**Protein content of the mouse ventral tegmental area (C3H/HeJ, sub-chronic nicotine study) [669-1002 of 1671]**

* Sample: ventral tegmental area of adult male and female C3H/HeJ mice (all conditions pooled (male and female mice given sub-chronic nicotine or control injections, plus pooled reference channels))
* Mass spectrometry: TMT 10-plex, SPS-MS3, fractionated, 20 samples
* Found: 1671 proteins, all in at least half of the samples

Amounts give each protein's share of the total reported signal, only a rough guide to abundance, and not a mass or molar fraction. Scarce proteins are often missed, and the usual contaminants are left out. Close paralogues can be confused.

gene	share (%)
Rpl13	0.024
Psmc6	0.024
Skp1	0.024
Map2k1	0.024
Rps25	0.024
Cd200	0.024
Slc6a1	0.024
Acadvl	0.024
Prkcb	0.024
Fabp3	0.023
Rpl7	0.023
Pea15	0.023
Rcn2	0.023
Gnb5	0.023
Gnas	0.023
Tceal5	0.023
Sccpdh	0.023
Flot1	0.023
Syt2	0.023
Ppm1a	0.023
Pgp	0.023
Ndufs5	0.023
Rab10	0.023
Cntnap1	0.023
Gsn	0.023
Alcam	0.023
Gstm5	0.023
Sacm1l	0.023
Sri	0.022
Ddx1	0.022
Rpl28	0.022
Erh	0.022
Penk	0.022
Impa1	0.022
Ndufa2	0.022
Lmnb1	0.022
Bpnt1	0.022
Mthfd1l	0.022
Set	0.021
Rtcb	0.021
Cpe	0.021
Rps11	0.021
Rab5a	0.021
Strap	0.021
Acot7	0.021
Slc6a9	0.021
Ctnna2	0.021
Atp2b4	0.021
Phlda3	0.021
Cndp2	0.021
Maob	0.021
Ppp5c	0.021
Aspa	0.021
Lancl1	0.021
Vamp1	0.021
Vps29	0.021
Adss2	0.021
Ctsb	0.021
H3-3a/H3c2/H3c1/…	0.021
Nebl	0.021
Fus	0.021
Rpl23a	0.021
Fech	0.02
Ap3d1	0.02
Mif	0.02
Lypla1	0.02
Hp1bp3	0.02
Diras2	0.02
Ptpn11	0.02
Dbn1	0.02
Sirpa	0.02
Atp8a1	0.02
Hspa1a/Hspa1b	0.02
Ppp2r2a	0.02
Idh2	0.02
Stx1a	0.02
Dync1li1	0.02
Acot13	0.02
Dlg2	0.02
Aamdc	0.02
Ndufa8	0.02
Psmb7	0.02
Prkaca	0.02
Map2k4	0.02
Hibadh	0.02
Capn2	0.02
Pals2	0.02
Agk	0.02
Prkar2a	0.02
Lin7c	0.02
Cul3	0.02
Atp6v1d	0.019
Cnrip1	0.019
Mt1	0.019
Abi1	0.019
Slc17a6	0.019
Nrgn	0.019
Ahcyl2	0.019
Sgta	0.019
Timm44	0.019
Ndufa6	0.019
Maoa	0.019
Dbnl	0.019
Ppp3r1	0.019
Dync1i2	0.019
Eif4b	0.019
Rpl32	0.019
Septin2	0.019
Eef1d	0.019
Cryz	0.019
Lgalsl	0.019
Hadh	0.019
Fkbp3	0.019
Maged1	0.018
Tbcb	0.018
Cd82	0.018
Mmut	0.018
Scg5	0.018
Usp9x	0.018
Ggt7	0.018
Comtd1	0.018
Gmps	0.018
Gdap1l1	0.018
H1-5	0.018
Alad	0.018
Pdxp	0.018
Dnajc11	0.018
Atad3a	0.018
Psmc3	0.018
Serpina1a/Serpina1c	0.018
Dmtn	0.018
Hebp1	0.018
Ak3	0.018
Nmral1	0.018
Txn	0.018
Arrb1	0.018
Ppp1r1b	0.018
Psmd13	0.018
Gng4	0.018
Gpm6b	0.018
Eml2	0.018
Rps16	0.018
Actr1b	0.018
Rad23b	0.018
Tollip	0.018
Pls3	0.018
Dync1li2	0.018
Hnrnpa1	0.018
Eef1b	0.018
Gprin1	0.018
Cdc42bpb	0.017
Vps26b	0.017
Rab21	0.017
Slc1a3	0.017
Rps6	0.017
Bcat1	0.017
Ass1	0.017
Slc25a1	0.017
Zc2hc1a	0.017
Gda	0.017
Hmga1	0.017
App	0.017
Ptges3	0.017
Mat2a	0.017
Kcnab2	0.017
Tpp2	0.017
Myo1d	0.017
Pdcd5	0.017
Ptpa	0.017
Rpl11	0.017
Actr2	0.017
Nedd8	0.017
Psmc2	0.017
Plcb1	0.017
Psmc1	0.017
Pdap1	0.017
Atcay	0.017
Sec22b	0.017
Nt5c	0.017
Fdps	0.017
Prep	0.017
Tst	0.016
Dhx9	0.016
Lxn	0.016
Scamp5	0.016
Cyfip2/Cyfip1	0.016
Trim2	0.016
Apoa1	0.016
Mras	0.016
Prkar1a	0.016
Hars1	0.016
Erp29	0.016
Rpl7a	0.016
Abhd12	0.016
Ubfd1	0.016
Adam23	0.016
Snx1	0.016
Cenpv	0.016
Purb	0.016
Plcl1	0.016
Mapre2	0.016
Cbx3	0.016
Ctnnb1	0.016
Cdc37	0.016
Psmb5	0.016
Timm13	0.016
Ppt1	0.016
Eci1	0.016
Timm10	0.016
Naca	0.016
Aifm1	0.016
Rpl3	0.015
Rab18	0.015
Crip2	0.015
Cd9	0.015
Ak4	0.015
Nckap1	0.015
Cab39	0.015
Hapln1	0.015
Hdhd3	0.015
Hnrnpc	0.015
Ube2o	0.015
Rock2	0.015
Mpp2	0.015
Myo18a	0.015
Gmfb	0.015
Ppp1r7	0.015
Apmap	0.015
Stx12	0.015
G6pdx	0.015
Myl12b	0.015
Ank1	0.015
Nt5dc3	0.015
Hibch	0.015
Atox1	0.015
Rack1	0.015
Pgrmc1	0.015
Clu	0.015
Opalin	0.015
Nipsnap2	0.015
Ehd3	0.015
Mtch2	0.015
Rps5	0.015
Pgm2l1	0.015
Ndufb7	0.015
Snd1	0.014
Nap1l4	0.014
Sgip1	0.014
Smap1	0.014
Decr1	0.014
Pakap	0.014
Cntfr	0.014
Cst3	0.014
Mcu	0.014
Eif5	0.014
Ndufb6	0.014
Necap1	0.014
Slc8a2	0.014
Psma4	0.014
Mthfd1	0.014
Mtcl3	0.014
Nudt2	0.014
Dnm2	0.014
Gstz1	0.014
Osbp	0.014
Arpc3	0.014
Ddx39b	0.014
Pnpo	0.014
Pspc1	0.014
Nova1	0.014
Gnl1	0.014
Tmx4	0.014
Tardbp	0.014
Tsn	0.014
Cntn2	0.014
Atp6v1f	0.013
Atl1	0.013
Agfg1	0.013
Ndufv3	0.013
Gps1	0.013
Rpl30	0.013
Dtd1	0.013
Camkv	0.013
Gsk3b	0.013
Dynlrb1	0.013
Acaa2	0.013
Aldh7a1	0.013
Rps8	0.013
Gk	0.013
Samm50	0.013
Tpm1	0.013
Rpl18a	0.013
Ensa	0.013
Arpc5l	0.013
Cmas	0.013
Kif5b	0.013
Hnrnpm	0.013
Ola1	0.013
Oat	0.013
Sh3bgrl3	0.013
Pcca	0.013
Snph	0.013
Tsc22d3	0.013
Timm8a1	0.013
Rpl18	0.013
Cntnap2	0.013
Slc2a1	0.013
Prepl	0.013
Cox7a2	0.013
Dmd	0.013
Ruvbl1	0.013
Hnmt	0.013
Ppfia3	0.013
Impact	0.013
Rab11fip5	0.013
Dlg4	0.013
Acsf2	0.013
Cacna2d2	0.012
Elavl4	0.012
Hnrnpab	0.012
Pepd	0.012
Slc16a1	0.012
Glrx	0.012
Ablim2	0.012
Acad9	0.012
Rps7	0.012
Akap7	0.012
Syne2	0.012
Clpp	0.012
Ddx6	0.012
Syt7	0.012
Hyou1	0.012
Mpst	0.012
Cops3	0.012